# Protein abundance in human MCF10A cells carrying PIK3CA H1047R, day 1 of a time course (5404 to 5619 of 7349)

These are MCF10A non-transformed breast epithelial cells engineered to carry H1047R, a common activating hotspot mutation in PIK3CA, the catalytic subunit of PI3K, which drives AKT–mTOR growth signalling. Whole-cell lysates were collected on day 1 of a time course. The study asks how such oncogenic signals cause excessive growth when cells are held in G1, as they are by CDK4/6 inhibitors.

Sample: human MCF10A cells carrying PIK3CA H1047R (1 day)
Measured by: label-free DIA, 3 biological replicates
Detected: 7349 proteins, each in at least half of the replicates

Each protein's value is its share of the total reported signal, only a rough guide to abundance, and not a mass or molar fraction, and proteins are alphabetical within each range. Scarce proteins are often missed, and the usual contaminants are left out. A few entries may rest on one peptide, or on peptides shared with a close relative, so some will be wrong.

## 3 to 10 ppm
Gene	Accession
DGAT1	O75907
FPGT	O14772
GLIPR1	P48060
NAF1	Q96HR8

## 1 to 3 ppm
Symbol	Protein id
ACAD10	Q6JQN1
ACTR5	Q9H9F9
AGA	P20933
AGR3	Q8TD06
AKAP10	O43572
ALAS1	P13196
ALDOB	P05062
ALKBH4	Q9NXW9
ALKBH6	Q3KRA9
APPBP2	Q92624
ARRB1	P49407
ASB6	Q9NWX5
ATG4A	Q8WYN0
ATL1	Q8WXF7
ATP11C	Q8NB49
ATP9A	O75110
B3GALT6	Q96L58
B3GNT2	Q9NY97
B3GNT3	Q9Y2A9
BAG4	O95429
BAZ2A	Q9UIF9
BECN1	Q14457
BIRC2	Q13490
BLOC1S5	Q8TDH9
BLOC1S6	Q9UL45
BOD1L1	Q8NFC6
C6orf120	Q7Z4R8
CAAP1	Q9H8G2
CARD6	Q9BX69
CASZ1	Q86V15
CBR4	Q8N4T8
CCNH	P51946
CD99	P14209
CDA	P32320
CDK16	Q00536
CEACAM1	P13688
CEP55	Q53EZ4
CGREF1	Q99674
CHPF	Q8IZ52
CIAO3	Q9H6Q4
CLK4	Q9HAZ1
CLSTN1	O94985
CNKSR1	Q969H4
CNOT6L/CNOT6	Q96LI5
COMMD3-BMI1	R4GMX3
COPRS	Q9NQ92
COPS9	Q8WXC6
COQ8B	Q96D53
COX15	Q7KZN9
CPA4	Q9UI42
CRAT	P43155
CTU1	Q7Z7A3
D2HGDH	Q8N465
DAPK3	O43293
DDA1	Q9BW61
DDB2	Q92466
DEF6	Q9H4E7
DLG3	Q92796
DNAJC15	Q9Y5T4
DNAJC16	Q9Y2G8
DNMBP	Q6XZF7
DYM	Q7RTS9
DYRK1A	Q13627
ERCC6	Q03468
ESRRA	P11474
FANCI	Q9NVI1
FIG4	A0A6Q8PF27
FNBP1	Q96RU3
FOSL2	P15408
GALNT14	Q96FL9
GAMT	Q14353
GDE1	Q9NZC3
GET1	O00258
GHDC	Q8N2G8
GLT8D1	Q68CQ7
GPATCH11	Q8N954
GUSB	P08236
HGD	Q93099
HIRA	P54198
HOMER1	Q86YM7
HPS3	Q969F9
INTS12	Q96CB8
IRF2BP1	Q8IU81
KATNAL1	Q9BW62
KIF20B	Q96Q89
KRTCAP2	Q8N6L1
LENG9	Q96B70
LPXN	O60711
LRP10	Q7Z4F1
MACO1	Q8N5G2
MADD	A0A0A0MRB5
MALSU1	Q96EH3
MAN2A2	P49641
MAP3K2	Q9Y2U5
MAPKAP1	Q9BPZ7
MBD1	Q9UIS9
MED22	Q15528
MFSD3	Q96ES6
MICALL2	Q8IY33
MLST8	Q9BVC4
MPV17L2	Q567V2
MREG	Q8N565
MRGBP	Q9NV56
MRPL51	Q4U2R6
MRPL52	Q86TS9
MTSS2	Q765P7
MTX3	Q5HYI7
MYEF2	A0A0A0MQW0
MYO19	Q96H55
NAAA	Q02083
NAV2	Q8IVL1
NDUFAF6	Q330K2
NDUFB7	P17568
NFYB	P25208
NHLRC3	Q5JS37
NKIRAS1	Q9NYS0
NKIRAS2	Q9NYR9
NOL8	Q76FK4
NPRL3	Q12980
NQO2	P16083
NRF1	Q16656
NSMCE1	Q8WV22
NSUN4	Q96CB9
NTHL1	P78549
NUP42	O15504
OTUB2	Q96DC9
P3H4	Q92791
PCTP	Q9UKL6
PHF12	Q96QT6
PHF2	O75151
PIP5K1C	O60331
PISD	B1AKM6
PNPLA4	P41247
POLD3	Q15054
PRKAR2B	P31323
PRKRIP1	Q9H875
PRPF18	Q99633
PTDSS2	Q9BVG9
PTPN14	Q15678
PTPRG	P23470
QNG1	Q5T6V5
RAB26	Q9ULW5
RAB33B	Q9H082
RAP2A	P10114
RAPGEF1	Q13905
RBM38	Q9H0Z9
RBM45	Q8IUH3
RBPJ	Q06330
REEP6	Q96HR9
RFTN1	Q14699
RNF13	O43567
RREB1	Q92766
RRP36	Q96EU6
SCAMP4	Q969E2
SCYL3	Q8IZE3
SEMA3C	Q99985
SERINC1	Q9NRX5
SETD1A	O15047
SGPP1	Q9BX95
SH3D19	Q5HYK7
SIRT3	Q9NTG7
SLC37A2	Q8TED4
SMC5	Q8IY18
SMIM12	Q96EX1
SMPD1	P17405
SOX15	O60248
STARD3NL	O95772
STX3	Q13277
SURF1	Q15526
SYK	P43405
SYTL2	A0A0U1RR07
TBC1D10A	Q9BXI6
TBC1D22A	Q8WUA7
TBC1D8B	Q0IIM8
TDG	Q13569
TERF2	Q15554
TIMM10B	Q9Y5J6
TIMM17B	O60830
TMED8	Q6PL24
TMEM167A	Q8TBQ9
TMEM230	Q96A57
TMEM41A	Q96HV5
TMEM68	Q96MH6
TOMM6	Q96B49
TP53I11	O14683
TP63	Q9H3D4
TRIP12	A0A6Q8PHK0
TRMT61B	Q9BVS5
TSKU	Q8WUA8
TSPAN15	O95858
TUT7	Q5VYS8
TXNDC11	Q6PKC3
TXNL4B	Q9NX01
UHRF2	Q96PU4
ULBP2	Q9BZM5
UPRT	Q96BW1
UQCC3	Q6UW78
VGLL4	Q14135
VPS37C	A5D8V6
VPS8	Q8N3P4
WDFY2	Q96P53
WDR73	Q6P4I2
XXYLT1	Q8NBI6
YBEY	P58557
YJU2	Q9BW85
ZFP91	Q96JP5
ZFYVE1	Q9HBF4
ZHX1	Q9UKY1
ZHX2	Q9Y6X8
ZNF318	Q5VUA4
ZNF512B	Q96KM6
ZNF761	Q86XN6